**MAN2A2 (Alpha-mannosidase 2x), Homo sapiens**

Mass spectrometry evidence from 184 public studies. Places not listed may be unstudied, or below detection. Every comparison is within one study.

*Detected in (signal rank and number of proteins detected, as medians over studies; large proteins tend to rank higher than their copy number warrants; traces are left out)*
• vitreous humor — no. 320 of 640 (1 study)
• cerebrospinal fluid — no. 380 of 860 (23 studies, middle half 220 to 460)
• aqueous humor — no. 430 of 1100 (3 studies, 160 to 880)
• kidney organoids — no. 780 of 3500 (1 study)
• tonsil — no. 1100 of 5000 (1 study)
• D283 Med cells — no. 2000 of 9600 (1 study)
• platelets — no. 1600 of 3500 (4 studies, 1200 to 2200)
• occipital artery — no. 1900 of 4200 (1 study)
• OVCAR-8 cells — no. 2200 of 6000 (1 study)
• blood platelets — no. 1800 of 3700 (2 studies, 1700 to 2000)
• iPSC-derived cardioids — no. 2100 of 4600 (1 study)
• COR-L24 cells — no. 3000 of 8500 (1 study)
• BeWo b30 cells — no. 2100 of 4000 (1 study)
• iPSC-derived cardiomyocytes — no. 3500 of 11000 (1 study)
• umbilical vein endothelial cells — no. 2800 of 6200 (2 studies, 1300 to 4300)
• SK-MEL-28 cells — no. 3800 of 11000 (1 study)
• IMR-90 cells — no. 3400 of 8500 (1 study)
• NCI-H929 cells — no. 3400 of 8500 (1 study)
• diffuse intrinsic pontine glioma cells — no. 2300 of 3800 (1 study)
• colon goblet cells — no. 3100 of 6800 (1 study)
• HepG2 cells — no. 3100 of 6700 (5 studies, 2000 to 6100)
• cortical organoids — no. 3000 of 6100 (1 study)
• CD4+ T cells — no. 3400 of 7700 (1 study)
• TEX cells — no. 3200 of 6800 (1 study)
• skeletal muscle — no. 2800 of 4900 (2 studies, 2500 to 3100)
• proximal tubular epithelial cells — no. 3200 of 6400 (1 study)
• transplanted colon organoids — no. 3300 of 6700 (1 study)
• Purkinje cells — no. 2400 of 3400 (1 study)
• cancer cell lines — no. 3500 of 7300 (1 study)
• articular chondrocytes — no. 3500 of 7200 (1 study)
• 1321N1 cells — no. 4300 of 11000 (1 study)
• carotid atherosclerotic plaque — no. 2800 of 4400 (1 study)
• K562 cells — no. 3600 of 7300 (6 studies, 1000 to 4700)
• MDA-MB-231 cells — no. 4100 of 9300 (3 studies, 4000 to 5000)
• TT cells — no. 3800 of 8100 (1 study)
• BT-20 cells — no. 3900 of 8100 (1 study)
• dentate gyrus — no. 3100 of 4900 (1 study)
• iPSC-derived neural cells — no. 4000 of 8300 (1 study)
• temporal artery — no. 2900 of 4200 (1 study)
• thoracic aorta — no. 3800 of 6800 (1 study)
• dermal fibroblasts — no. 3500 of 5700 (1 study)
• SH-SY5Y cells — no. 4200 of 8200 (2 studies, 3800 to 4600)
• iPSC-derived neuronal cells — no. 4100 of 7600 (1 study)
• colon organoids — no. 4000 of 7500 (1 study)
• lung endothelial cells — no. 4300 of 8500 (1 study)
• ARPE-19 cells — no. 4300 of 8300 (1 study)
• cerebral organoids — no. 3400 of 5300 (2 studies, 1900 to 4900)
• Flp-In T-REx 293 cells — no. 4300 of 8300 (1 study)
• aortic endothelial cells — no. 4400 of 8600 (1 study)
• JJN-3 cells — no. 4400 of 8400 (1 study)
• PC-3 cells — no. 3900 of 6500 (2 studies, 2100 to 5700)
• peripheral blood mononuclear cells — no. 3900 of 6500 (2 studies, 3600 to 4200)
• liver endothelial cells — no. 4500 of 8400 (1 study)
• blood outgrowth endothelial cells — no. 4500 of 8300 (1 study)
• kidney endothelial cells — no. 4500 of 8500 (1 study)
• Ewing sarcoma cells — no. 4200 of 7300 (1 study)
• HT-1080 cells — no. 4600 of 8500 (2 studies, 4200 to 4900)
• iPSC-derived astrocytes — no. 3600 of 5200 (1 study)
• glioma stem cells — no. 4600 of 8500 (2 studies, 3400 to 5800)
• brain endothelial cells — no. 4600 of 8500 (1 study)
• HL-60 cells — no. 3800 of 5700 (1 study)
• brain — no. 4000 of 6300 (1 study)
• white matter — no. 4100 of 6900 (1 study)
• vertebra bone marrow — no. 3700 of 5400 (1 study)
• HAP1 cells — no. 4400 of 7600 (1 study)
• hepatic stellate cells — no. 4000 of 6400 (1 study)
• MDA-MB-468 cells — no. 5300 of 11000 (1 study)
• HMy2.C1R cells — no. 4500 of 7700 (1 study)
• endothelial colony forming cells — no. 4700 of 8300 (1 study)
• midbrain organoids — no. 4100 of 6300 (1 study)
• cardiac endothelial cells — no. 4800 of 8400 (1 study)
• Merkel cell carcinoma xenograft tumor (Homo sapiens with Mus musculus) — no. 5400 of 11000 (1 study)
• Huh7 cells — no. 5200 of 9800 (3 studies, 5000 to 5400)
• SW480 cells — no. 4500 of 7500 (2 studies, 3800 to 5200)
• MCF7 cells — no. 4600 of 7700 (6 studies, 3400 to 5100)
• SU.86.86 cells — no. 4700 of 7900 (1 study)
• placenta barrier model — no. 4500 of 7200 (1 study)
• MOLM-13 cells — no. 4400 of 6600 (2 studies, 2500 to 6200)
• medulloblastoma — no. 4900 of 8200 (1 study)
• A549 cells — no. 4700 of 7500 (3 studies, 3700 to 6100)
• medulloblastoma tumor — no. 4900 of 8300 (1 study)
• lung — no. 5100 of 8800 (1 study)
• SEM cells — no. 5000 of 8100 (1 study)
• colorectal tumor — no. 5500 of 10000 (1 study)
• CD8+ CAR-T cells — no. 4400 of 6400 (1 study)
• KM12C cells — no. 4500 of 6800 (1 study)
• iPSC-derived macrophages — no. 5300 of 9100 (1 study)
• prefrontal cortex — no. 5100 of 8500 (1 study)
• SNU-423 cells — no. 4500 of 6600 (1 study)
• HUVEC — no. 5300 of 8900 (2 studies, 4400 to 6100)
• MV4-11 cells — no. 5000 of 8100 (2 studies, 4100 to 6000)
• OV231 cells — no. 4800 of 7200 (1 study)
• HEK293 cells — no. 5300 of 8500 (6 studies, 4800 to 6100)
• prostate cancer organoids — no. 4800 of 7100 (1 study)
• Flp-In 293 cells — no. 5100 of 7700 (1 study)
• iPSC-derived dopaminergic neurons — no. 5500 of 8800 (1 study)
• HT-29 cells — no. 5700 of 9400 (2 studies, 5600 to 5800)
• Huh7 cells (Homo sapiens with Severe acute respiratory syndrome coronavirus 2) — no. 5100 of 7600 (1 study)
• valve interstitial cells — no. 5100 of 7600 (1 study)
• OPM-2 cells — no. 5300 of 8100 (1 study)
• leukemic stem/progenitor cells — no. 5200 of 7800 (1 study)
• pancreatic tumor — no. 5200 of 7600 (1 study)
• PANC-1 cells — no. 5500 of 8400 (1 study)
• NALM-6 cells — no. 5600 of 8100 (1 study)
• HCT116 cells — no. 6500 of 11000 (1 study)
• lentoid bodies — no. 5800 of 8700 (1 study)
• mammary xenograft tumor (Homo sapiens with Mus musculus) — no. 5800 of 8300 (1 study)
• Mast97 cells — no. 6000 of 8700 (1 study)
• MAST109 cells — no. 6100 of 8700 (1 study)
• LS180 cells — no. 7300 of 11000 (1 study)

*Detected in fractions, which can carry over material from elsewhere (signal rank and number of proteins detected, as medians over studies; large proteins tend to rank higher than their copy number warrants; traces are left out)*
• cerebrospinal fluid, extracellular vesicles — no. 180 of 1300 (1 study)
• blood plasma, depleted of abundant proteins — no. 350 of 2000 (2 studies, 190 to 520)
• cerebrospinal fluid, bead-enriched fraction — no. 240 of 880 (1 study)
• cerebrospinal fluid, depleted of abundant proteins — no. 400 of 1400 (2 studies, 160 to 640)
• LNCaP cells, extracellular vesicles — no. 810 of 3800 (1 study)
• HEK293T cells, extracellular vesicles — no. 740 of 2500 (1 study)
• PC-3 cells, extracellular vesicles — no. 930 of 3600 (1 study)
• metastatic melanoma tissue, extracellular vesicles — no. 1300 of 6000 (1 study)
• A549 cells, early endosomes (Homo sapiens with Influenza A virus) — no. 1700 of 7400 (1 study)

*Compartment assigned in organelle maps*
• cytoplasm (UniProt gives Golgi) — MRC-5 cells, fibroblasts
• golgi apparatus — liver, SGBS adipocytes
• Golgi apparatus — U2OS cells

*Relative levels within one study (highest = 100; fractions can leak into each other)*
• HCC2157 cells 100, MDA-MB-453 cells 74, MDA-MB-468 cells 63, MDA-MB-231 cells 62, down to BT-549 cells 47
• PEER cells 100, MHH-CALL-4 cells 99, TMD5 cells 98, COG-LL-355h cells 95, down to MN-60 cells 34
• COR-L24 cells 100, TT cells 55, SU.86.86 cells 27, KYSE-270 cells 14
• fractions of MDA-MB-231 cells: motile vesicles 100, large extracellular vesicles 52, blebbisomes 50, small extracellular vesicles 33

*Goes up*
• osteogenic induction for 14 days vs growth medium (day 0), mock control cells [human ASC/TERT1 adipose-derived mesenchymal stem cells carrying an empty vector]: 1.9-fold (n=3)
• colon tumour vs non-tumour mucosa [extracellular vesicles isolated from the interstitium of human colon tissue]: 2.2-fold (n=10)
• cortical organoids (IDMA medium) vs undifferentiated iPSCs [10-week cortical organoids differentiated from human induced pluripotent stem cells vs human induced pluripotent stem cells (UCLiOO017-A-1 line)]: quantified only in IDMA organoid (n=3)
• cortical organoids (BrainPhys medium) vs undifferentiated iPSCs [10-week cortical organoids differentiated from human induced pluripotent stem cells vs human induced pluripotent stem cells (UCLiOO017-A-1 line)]: quantified only in BrainPhys organoid (n=3)
• STM METTL3 inhibitor vs DMSO [cultured human cells]: 1.4-fold (n=4)
• chloroquine vs untreated [human Hap1 cells]: 1.9-fold (n=2)
• chronic heat stress 39 °C for 4 days vs 37 °C, wild type [human HEK293T cells]: 1.7-fold (n=3)
• chronic heat stress 39 °C for 1 day vs 37 °C, Hsp90α knockout [human HEK293T cells]: 1.5-fold (n=3)
• chronic heat stress 39 °C for 4 days vs 37 °C, Hsp90α knockout [human HEK293T cells]: 2.4-fold (n=3)
• chronic heat stress 39 °C for 4 days vs 37 °C, Hsp90β knockout [human HEK293T cells]: 1.9-fold (n=3)
• 14 days on 3D PDMS scaffolds vs day 0 [CD34-positive hematopoietic stem cells from mobilized peripheral blood of healthy donors, expanded in vitro]: 1.6-fold (n=4)
• 10 mM FAC vs untreated [human Huh7 hepatoma cells]: 1.7-fold (n=4)
• 10 mM FAC with copper vs untreated [human Huh7 hepatoma cells]: 1.8-fold (n=4)
• induced hepatocytes vs iPSCs, both control [induced hepatocytes differentiated from human iPSCs in culture vs human induced pluripotent stem cells]: 4.2-fold (n=5)
• day 1 vs day 0 of neuronal differentiation [H9 human embryonic stem cells differentiating into induced neurons by NGN2 induction]: 2.3-fold (n=2)
• day 2 vs day 0 of neuronal differentiation [H9 human embryonic stem cells differentiating into induced neurons by NGN2 induction]: 3.2-fold (n=2)
• day 4 vs day 0 of neuronal differentiation [H9 human embryonic stem cells differentiating into induced neurons by NGN2 induction]: 3.2-fold (n=2)
• day 6 vs day 0 of neuronal differentiation [H9 human embryonic stem cells differentiating into induced neurons by NGN2 induction]: 3.1-fold (n=2); this study has 3 more such comparisons
• day 7 of neuronal induction vs undifferentiated iPSCs [human iPSC-derived cells carrying doxycycline-inducible NGN2, cultured feeder-free]: 3.4-fold (n=3)
• day 14 of neuronal induction vs undifferentiated iPSCs [human iPSC-derived cells carrying doxycycline-inducible NGN2, cultured feeder-free]: 4.3-fold (n=3)
• day 60 vs day 5 of maturation, wild type [human iPSC-derived cardiomyocytes]: quantified only in WT day 60 flat (n=3)
• day 60 vs day 5 of maturation, cTnC D65A mutant [human iPSC-derived cardiomyocytes]: quantified only in D65A day 60 flat (n=3)
• day 17 of differentiation vs day 0 [human induced pluripotent stem cells differentiated into keratinocytes in culture]: quantified only in Day 17 (n=5)
• day 4 of differentiation vs day 0 iPSCs [human Ff-I01 iPSCs differentiated into hepatocyte-like cells in 2D culture]: 1.6-fold (n=2)
• day 7 of differentiation vs day 0 iPSCs [human Ff-I01 iPSCs differentiated into hepatocyte-like cells in 2D culture]: 3.9-fold (n=3)
• day 9 of differentiation vs day 0 iPSCs [human Ff-I01 iPSCs differentiated into hepatocyte-like cells in 2D culture]: 5.4-fold (n=3)
• day 11 of differentiation vs day 0 iPSCs [human Ff-I01 iPSCs differentiated into hepatocyte-like cells in 2D culture]: 6.2-fold (n=3); this study has 3 more such comparisons
• ATP6V1E1 knockdown vs non-targeting control [lysosomes isolated by Lyso-IP from human K562 CRISPRi cells (total lysosomal extract)]: 2.2-fold (n=3)
• differentiation day 3 (72 h) vs proliferating myoblasts (day -1) [immortalized human KM155C25 skeletal muscle satellite cells]: 1.5-fold (n=3)
• differentiation day 4 (96 h) vs proliferating myoblasts (day -1) [immortalized human KM155C25 skeletal muscle satellite cells]: 1.5-fold (n=3)
• long-term estrogen-deprived (LTED) vs parental, both serum-starved and unstimulated [human MCF7 breast cancer cells]: 1.7-fold (n=3)
• long-term estrogen-deprived (LTED) cells in their own estrogen-free medium vs parental cells in normal medium [human MCF7 breast cancer cells]: 1.7-fold (n=3)
• long-term estrogen deprivation vs parental regular medium [human MCF7 breast cancer cells]: 1.9-fold (n=3)
• palbociclib (7 days) vs DMSO, in serum-containing medium [human MDA-MB-231 breast cancer cells]: 1.3-fold (n=2)
• IFN-γ (48 h) vs no IFN-γ, both with negative control siRNA [human NCI-H1944 lung adenocarcinoma cells]: 1.3-fold (n=3)
• DOT1L inhibitor plus EZH2 inhibitor vs DMSO [human OCI-Ly18 diffuse large B cell lymphoma cells]: quantified only in Combination (n=4)
• EZH2 inhibitor vs DMSO [human SU-DHL-6 diffuse large B cell lymphoma cells]: 1.5-fold (n=4)
• DOT1L inhibitor plus EZH2 inhibitor vs DMSO [human SU-DHL-6 diffuse large B cell lymphoma cells]: 2.2-fold (n=4)
• acidic pH 6.4 vs pH 7.4, both in hypoxia [human SW1222 colorectal cancer cells]: 1.6-fold (n=3)

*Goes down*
• 5 µM FRB44 vs untreated [patient-derived GNS166 glioma stem cells cultured as adherent neural stem cell cultures]: 1.8-fold (n=4)
• 5 µM FRB56 vs untreated [patient-derived GNS166 glioma stem cells cultured as adherent neural stem cell cultures]: 2.3-fold (n=4)
• hypoxia (1% O2, 1 week) vs normoxia (21% O2) [human HEK293 wild-type cells]: 1.6-fold (n=3)
• iPSC 201B7 vs parental dermal fibroblasts [human induced pluripotent stem cells 201B7 vs human dermal fibroblasts HDF1388 in culture]: 11-fold (n=3)
• passage 0 vs day 17 of differentiation [human induced pluripotent stem cells differentiated into keratinocytes in culture]: 2-fold (n=5)
• 48 h after enzymatic dissociation vs undissociated monolayer [human induced pluripotent stem cell-derived retinal pigment epithelium monolayers]: 1.3-fold (n=3)

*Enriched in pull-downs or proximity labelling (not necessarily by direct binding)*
• Ac4GalNAz-labelled pull-down vs vehicle (DMSO) pull-down [streptavidin pull-downs of newly synthesized extracellular matrix proteins from human NCI-H358 lung carcinoma cell tumoroids]: quantified only in tumoroid Ac4GalNAz (n=4)

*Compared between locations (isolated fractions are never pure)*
• late vs early endosomes, infected without amphotericin B [Homo sapiens A549 cells]: 3.4-fold lower (n=3)
• extracellular vesicles vs neat plasma [Homo sapiens blood plasma]: 2.6-fold lower (n=2, technical repeats)
• membrane/organelle fraction vs cytosol, resting cells [Homo sapiens CD4+ T cells]: 3.1-fold higher (n=3)
• nuclear vs cytoplasmic fraction, mock-infected [Homo sapiens foreskin fibroblasts]: 5.5-fold higher (n=3)
• MoVes vs small EVs [extracellular vesicles from human MDA-MB-231 breast cancer cells]: 3.1-fold higher (n=3)

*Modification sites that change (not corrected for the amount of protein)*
• S665 and/or S670 phosphorylation (P49641): USP7 inhibitor (2 h) vs untreated [human retinal pigment epithelial cells]: 1.4-fold lower (n=3)
• S665 and/or S670 phosphorylation (P49641): USP7 inhibitor (4 h) vs untreated [human retinal pigment epithelial cells]: 1.8-fold lower (n=2)
• S665 and/or S670 phosphorylation (P49641): okadaic acid vs untreated [human retinal pigment epithelial cells]: 1.3-fold lower (n=3)